Title: Homo sapiens RWD domain-containing protein 1 (RWDD1) [Q9H446] (entries 1 to 209 of 419)

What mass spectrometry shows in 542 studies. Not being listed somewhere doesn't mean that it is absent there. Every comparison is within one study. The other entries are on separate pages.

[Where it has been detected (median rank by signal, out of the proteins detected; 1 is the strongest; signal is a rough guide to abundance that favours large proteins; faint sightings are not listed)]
colon organoids | rank 890 of 6800 (1 study)
epidermis | rank 830 of 2600 (1 study)
CD8+ CAR-T cells | rank 1300 of 6400 (1 study)
AMO-1 cells | rank 1300 of 5300 (1 study)
exocrine pancreas | rank 1400 of 5800 (2 studies, 1400 to 1500)
SW1463 cells | rank 1800 of 8600 (1 study)
OVCAR-8 cells | rank 1500 of 6000 (1 study)
osteoblasts | rank 1700 of 7100 (1 study)
BT-474 cells | rank 1600 of 6100 (3 studies, 1500 to 2400)
A549-hACE2 cells (Homo sapiens with Severe acute respiratory syndrome coronavirus 2) | rank 1700 of 6700 (1 study)
pericytes (Homo sapiens with Human immunodeficiency virus 1 with Severe acute respiratory syndrome coronavirus 2) | rank 1700 of 6500 (1 study)
BeWo b30 cells | rank 1400 of 4000 (1 study)
pericytes (Homo sapiens with Severe acute respiratory syndrome coronavirus 2) | rank 1800 of 6500 (1 study)
myotubes | rank 1500 of 4800 (1 study)
Ramos cells | rank 1800 of 6600 (3 studies, 1800 to 3200)
A549-hACE2 cells | rank 1900 of 6700 (1 study)
articular chondrocytes | rank 2000 of 7200 (1 study)
foreskin fibroblasts | rank 2000 of 7200 (1 study)
HCC1937 cells | rank 1500 of 4100 (1 study)
DLD-1 cells | rank 2300 of 8900 (3 studies, 2200 to 4500)
osteosarcoma cells | rank 2000 of 7100 (1 study)
colorectal tumor | rank 2200 of 8000 (2 studies, 130 to 4200)
NCI-H292 cells | rank 1900 of 6000 (1 study)
germinal vesicle oocytes | rank 1900 of 6000 (1 study)
lymphoma cell lines | rank 2300 of 9100 (1 study)
MOLT-4 cells | rank 2000 of 6100 (1 study)
microglia | rank 2200 of 7200 (1 study)
peripheral blood mononuclear cells | rank 2000 of 6300 (3 studies, 1900 to 2000)
telencephalic organoids | rank 2000 of 5900 (1 study)
neutrophils | rank 1900 of 5000 (1 study)
GP2d cells | rank 2100 of 6200 (1 study)
bone marrow plasma cells | rank 1700 of 3900 (1 study)
2-cell embryo | rank 2100 of 6100 (1 study)
differentiated neural progenitor cells | rank 2000 of 5900 (1 study)
HK-2 cells (Homo sapiens with Severe acute respiratory syndrome coronavirus 2) | rank 1800 of 4300 (1 study)
SCaBER cells | rank 2000 of 5400 (1 study)
bone marrow mesenchymal stem cells | rank 2000 of 5500 (2 studies, 1500 to 2500)
NCI-H1568 cells | rank 2300 of 7200 (1 study)
MFM223 and MDA-MB-231 cells | rank 2300 of 6900 (1 study)
EA.hy926 cells | rank 2500 of 7900 (2 studies, 2000 to 3000)
giant cell tumor of bone cells | rank 2400 of 7000 (1 study)
semen | rank 1200 of 1800 (1 study)
THP-1 macrophages (Homo sapiens with Vaccinia virus) | rank 2400 of 7200 (1 study)
THP-1 macrophages | rank 2200 of 5500 (5 studies, 870 to 3000)
MDA-MB-415 cells | rank 1900 of 4000 (1 study)
RC-K8 cells | rank 2600 of 7800 (1 study)
dermal microvascular endothelial cells | rank 2400 of 6700 (2 studies)
tumor interstitial fluid | rank 1400 of 2200 (1 study)
pericytes | rank 2400 of 6500 (1 study)
jejunal enterocytes | rank 2300 of 6200 (1 study)
CHME3 cells | rank 1800 of 3800 (1 study)
Panc-1 cells | rank 2400 of 6200 (6 studies, 1400 to 3600)
pancreatic cancer cell lines | rank 1800 of 3500 (1 study)
metastatic pancreatic ductal adenocarcinoma tumor | rank 2500 of 7000 (1 study)
BE(2)-C cells | rank 2200 of 5400 (2 studies, 1100 to 3400)
T2 cells | rank 2100 of 4700 (1 study)
skin organoid epidermis | rank 2500 of 7100 (1 study)
HGEK-16 gingival keratinocytes (Homo sapiens with Aggregatibacter actinomycetemcomitans) | rank 1800 of 3300 (1 study)
kidney | rank 2500 of 6400 (1 study)
SW620 cells | rank 2600 of 6800 (3 studies, 2000 to 4500)
BT-20 cells | rank 2400 of 6000 (2 studies, 2100 to 2800)
HCT-15 cells | rank 2400 of 5900 (2 studies, 2300 to 2500)
HUVEC | rank 2800 of 7900 (2 studies, 2100 to 3500)
HEK293T cells | rank 2500 of 6200 (29 studies, middle half 2100 to 3100)
HepaRG cells | rank 1500 of 2400 (1 study)
jejunal mucosa | rank 2500 of 6400 (1 study)
RCC4 cells | rank 2500 of 6300 (1 study)
AsPC-1 cells | rank 2600 of 6700 (1 study)
MRC-5 cells | rank 2500 of 5900 (1 study)
SK-MEL-2 cells | rank 2600 of 6600 (1 study)
HMy2.C1R cells | rank 2800 of 7700 (1 study)
MIA PaCa-2 cells | rank 2500 of 6100 (8 studies, middle half 2200 to 2800)
left ventricle myocardium | rank 1700 of 2700 (1 study)
platelets | rank 2000 of 3800 (2 studies, 1600 to 2300)
AC16 cells (Homo sapiens with Severe acute respiratory syndrome coronavirus 2) | rank 2200 of 4400 (1 study)
Jurkat cells | rank 2700 of 6800 (9 studies, middle half 2000 to 3100)
coronary artery smooth muscle cells | rank 2000 of 3800 (1 study)
blood platelets | rank 2000 of 3700 (2 studies, 1500 to 2500)
HEK293 cells | rank 2800 of 7100 (32 studies, middle half 2400 to 3500)
22Rv1 cells | rank 2600 of 6300 (4 studies, 1500 to 3400)
MDA-MB-468 cells | rank 3100 of 8800 (2 studies, 2100 to 4100)
GAMG cells | rank 2800 of 7000 (2 studies, 2400 to 3200)
pancreatic islets | rank 2500 of 5800 (2 studies, 2000 to 3100)
T47D cells | rank 2500 of 5800 (2 studies, 1700 to 3300)
HGEK-16 gingival keratinocytes (Homo sapiens with Aggregatibacter aphrophilus) | rank 1900 of 3300 (1 study)
dermal fibroblasts | rank 2500 of 5300 (6 studies, 1900 to 4700)
PeTa cells | rank 2000 of 3700 (1 study)
MRC-5 cells (Homo sapiens with Simian adenovirus Y25 with Severe acute respiratory syndrome coronavirus 2) | rank 2600 of 5900 (1 study)
glioblastoma cells | rank 2900 of 7200 (3 studies, 2500 to 3400)
A549 cells (Homo sapiens with Influenza A virus) | rank 2900 of 7300 (2 studies, 2600 to 3100)
aortic smooth muscle cells | rank 2400 of 5300 (1 study)
SK-MEL-239 cells | rank 2300 of 4700 (1 study)
MM.1S cells | rank 2600 of 6100 (6 studies, 1400 to 5000)
Caco-2 cells | rank 2800 of 6800 (3 studies, 1400 to 4600)
A431 cells | rank 2500 of 5200 (2 studies, 1400 to 3600)
double-positive cells | rank 2600 of 5800 (1 study)
embryonic stem cells | rank 3100 of 8100 (4 studies, 2600 to 4400)
HFF-1 cells | rank 2500 of 5400 (3 studies, 2400 to 3700)
HGEK-16 gingival keratinocytes | rank 1900 of 3100 (1 study)
BT-549 cells | rank 2900 of 7000 (3 studies, 1800 to 3200)
Merkel cell carcinoma xenograft tumor (Homo sapiens with Mus musculus) | rank 3600 of 11000 (1 study)
Huh7 xenograft tumor (Homo sapiens with Mus musculus) | rank 2300 of 4400 (1 study)
embryoid bodies | rank 3000 of 7200 (1 study)
THP-1 cells | rank 2700 of 6200 (5 studies, 2300 to 4000)
synovial membrane | rank 2900 of 7000 (1 study)
OKF6/TERT1 cells | rank 2200 of 4100 (1 study)
iPS cells | rank 3000 of 7100 (2 studies, 2400 to 3500)
U937 cells | rank 2500 of 5100 (4 studies, 2000 to 3500)
soleus muscle | rank 2100 of 3600 (1 study)
NCI-H2030 cells | rank 2800 of 6200 (1 study)
KM12SM cells | rank 2900 of 6700 (1 study)
iPSC-derived dopaminergic neurons | rank 3300 of 8800 (1 study)
HFFF-TERT fibroblasts (Homo sapiens with Human betaherpesvirus 5) | rank 3100 of 7800 (1 study)
HEK293T cells (Homo sapiens with Severe acute respiratory syndrome coronavirus 2) | rank 2600 of 5200 (1 study)
SU-DIPGXIII cells | rank 1800 of 2600 (1 study)
lymphoblastoid cells | rank 2100 of 3600 (2 studies, 1400 to 2900)
bone marrow mesenchymal progenitor cells | rank 2100 of 3500 (1 study)
skeletal muscle | rank 2000 of 3200 (3 studies, 750 to 2100)
MDA-MB-231 cells | rank 2800 of 6200 (15 studies, middle half 2200 to 3100)
leukemic stem/progenitor cells | rank 3200 of 7800 (1 study)
HAP1 cells | rank 3000 of 7100 (9 studies, middle half 2700 to 3600)
RPE-1 cells | rank 2400 of 4600 (1 study)
HT-29 cells | rank 3300 of 8300 (4 studies, 2700 to 5200)
SUM159PT cells | rank 2700 of 5500 (3 studies, 1900 to 2800)
astrocytes (Homo sapiens with Severe acute respiratory syndrome coronavirus 2) | rank 2700 of 5600 (1 study)
HFFF-TERT fibroblasts | rank 2700 of 5700 (1 study)
SW1990 cells | rank 3000 of 7000 (1 study)
K562 cells | rank 3000 of 6900 (17 studies, middle half 2400 to 3400)
HepG2 cells | rank 3100 of 7200 (13 studies, middle half 2800 to 3500)
PEO1 cells | rank 2900 of 6300 (1 study)
lung tumor | rank 3000 of 6600 (3 studies, 2100 to 4700)
pancreatic stellate cells | rank 2400 of 4200 (1 study)
iPSC-derived microglia | rank 3000 of 6500 (1 study)
HGEK-16 gingival keratinocytes (Homo sapiens with Aggregatibacter aphrophilus with Aggregatibacter actinomycetemcomitans) | rank 2100 of 3300 (1 study)
OCI-Ly1 cells | rank 3300 of 7900 (1 study)
NB1 cells | rank 3400 of 8300 (2 studies, 2700 to 4000)
cholangiocytes | rank 3200 of 7500 (1 study)
U2OS cells | rank 3100 of 7000 (10 studies, middle half 2600 to 4100)
Flp-In 293 cells | rank 3200 of 7700 (1 study)
stem cell-derived cardiomyocyte aggregates | rank 2300 of 4000 (1 study)
EBC-1 cells | rank 3100 of 7100 (1 study)
HFFF-TERT fibroblasts (Homo sapiens with Vaccinia virus) | rank 2800 of 5800 (1 study)
UM-UC-3 cells | rank 2700 of 5200 (1 study)
BLM cells | rank 3300 of 7700 (1 study)
KM12C cells | rank 3100 of 6800 (1 study)
SNU-C5 cells (Homo sapiens with Escherichia coli) | rank 3600 of 9100 (1 study)
T cells | rank 2700 of 5300 (2 studies, 2200 to 3200)
KGN cells | rank 2400 of 4200 (2 studies, 2300 to 2600)
A375 cells | rank 3000 of 6400 (6 studies, 1100 to 3100)
Kasumi-1 cells | rank 2400 of 4200 (1 study)
synovial fibroblasts | rank 2400 of 4100 (2 studies, 1300 to 3500)
1BR3-hTERT cells | rank 3300 of 7400 (1 study)
A375R cells | rank 2900 of 5600 (1 study)
prostate cancer cells | rank 3800 of 9600 (1 study)
mobilized peripheral blood CD34+ cells | rank 3500 of 8300 (1 study)
SNU-C5 cells | rank 3400 of 8000 (1 study)
granulosa cells | rank 2600 of 4600 (2 studies, 2100 to 3100)
NCI-H1975 cells | rank 3400 of 7900 (1 study)
MCF-7 cells | rank 3100 of 6600 (15 studies, middle half 2700 to 3600)
ChiPS4 cells | rank 2400 of 3900 (1 study)
kidney tubular epithelial cells | rank 3700 of 9200 (1 study)
A549 cells (Homo sapiens with Influenza B virus) | rank 2800 of 5300 (1 study)
stem cell-derived cerebral organoids | rank 2900 of 5600 (1 study)
induced pluripotent stem cells | rank 3500 of 7800 (7 studies, 1900 to 4300)
T-ALL cells | rank 3400 of 7500 (1 study)
MKL-1 cells (Homo sapiens with Merkel cell polyomavirus) | rank 2500 of 3900 (1 study)
HepAD38 cells | rank 2600 of 4400 (1 study)
U-87 MG cells | rank 3500 of 7900 (2 studies, 3000 to 4000)
ABC-1 cells | rank 2300 of 3300 (1 study)
WM239A cells | rank 3300 of 7200 (1 study)
liver | rank 3100 of 6200 (4 studies, 2300 to 3900)
Caco-2 cells (Homo sapiens with Severe acute respiratory syndrome coronavirus 2) | rank 2800 of 5100 (4 studies, 2600 to 2900)
skin-derived mast cells | rank 2500 of 4100 (1 study)
astrocytes (Homo sapiens with Human immunodeficiency virus 1 with Severe acute respiratory syndrome coronavirus 2) | rank 3000 of 5600 (1 study)
skin fibroblasts | rank 2700 of 4500 (5 studies, 1200 to 3200)
MelJuSo cells | rank 3200 of 6700 (1 study)
organotypic epidermis | rank 3300 of 6700 (1 study)
hESC-derived organoids | rank 3400 of 7200 (1 study)
U1 cells (Homo sapiens with Human immunodeficiency virus 1) | rank 3200 of 6400 (1 study)
hTERT RPE-1 cells | rank 3500 of 7800 (2 studies, 3400 to 3600)
H1299 cells | rank 3400 of 7300 (3 studies, 2600 to 3800)
A549 cells (Homo sapiens with Simian adenovirus Y25 with Severe acute respiratory syndrome coronavirus 2) | rank 3200 of 6400 (1 study)
CD4+CCR6+ T cells | rank 2800 of 5000 (1 study)
keratinocytes | rank 2700 of 4500 (2 studies, 2600 to 2700)
HCT116 cells | rank 3300 of 6700 (17 studies, middle half 2700 to 4400)
AC16 cells | rank 3200 of 6500 (2 studies, 2000 to 4400)
HT-1080 cells | rank 2900 of 5000 (5 studies, 1900 to 4200)
COR-L24 cells | rank 3700 of 8500 (1 study)
midbrain organoids | rank 3200 of 6300 (1 study)
iPSC-derived midbrain dopaminergic neurons | rank 3300 of 6800 (2 studies)
retinal pigment epithelium | rank 3400 of 7100 (1 study)
cerebral organoids | rank 3500 of 7500 (3 studies, 2900 to 4800)
OPM-2 cells | rank 3700 of 8100 (1 study)
HEK293A cells | rank 2700 of 4400 (1 study)
RKO cells | rank 3400 of 7100 (4 studies, 2800 to 3600)
neurons | rank 3100 of 5800 (1 study)
pancreatic tumor | rank 3700 of 8200 (2 studies, 2800 to 4600)
stem cell-derived islets | rank 2800 of 4700 (1 study)
vertebra | rank 3100 of 5700 (1 study)
SK-N-BE(2) cells | rank 3400 of 6800 (2 studies, 2700 to 4200)
iPSC-derived cardiomyocytes | rank 3400 of 6500 (3 studies, 2200 to 6300)
mammary epithelial and breast cancer cell lines | rank 2700 of 4300 (1 study)
NALM-6 cells | rank 3800 of 8100 (1 study)
Hs 578T cells | rank 3100 of 5500 (1 study)
renal proximal tubular epithelial cells | rank 3300 of 6400 (1 study)
astrocytes | rank 3100 of 5600 (1 study)
lentoid bodies | rank 3900 of 8700 (1 study)
limbal epithelial stem cells | rank 2700 of 4100 (1 study)
left ventricle | rank 3000 of 5000 (5 studies, 2600 to 4300)